Mus musculus Cfap184 Cilia- and flagella-associated protein 184

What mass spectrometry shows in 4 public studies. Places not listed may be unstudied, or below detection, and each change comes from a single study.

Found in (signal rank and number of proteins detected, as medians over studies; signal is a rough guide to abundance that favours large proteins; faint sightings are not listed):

* sperm; #1500 of 4600 (2 studies, 1300 to 1700)
* testis; #5600 of 8400 (1 study)

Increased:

* sorted male germ cells from mouse testis; zygotene vs leptotene spermatocytes: quantified only in Zygotene (n=3)